**Schizosaccharomyces pombe SPCC330.03c (Uncharacterized heme-binding protein C330.03c)**

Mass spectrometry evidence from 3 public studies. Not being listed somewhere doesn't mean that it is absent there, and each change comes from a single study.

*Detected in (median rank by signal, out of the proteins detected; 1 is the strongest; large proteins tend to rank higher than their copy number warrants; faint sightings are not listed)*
- cultured cells	no. 1200 of 3000 (2 studies, 1000 to 1500)

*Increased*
- fission yeast p41-nmt1:slp1 cells grown in EMM | thiamine (3 h, slp1 repression) vs no thiamine (3 h) | 1.9× (n=4)
- fission yeast p41-nmt1:slp1 cells grown in EMM | thiamine (4 h, slp1 repression) vs 0 h | 1.8× (n=4)
- fission yeast p41-nmt1:slp1 cells grown in EMM | thiamine (5 h, slp1 repression) vs 0 h | 1.8× (n=4)
- fission yeast p41-nmt1:slp1 cells grown in EMM | thiamine (6 h, slp1 repression) vs 0 h | 2.4× (n=4)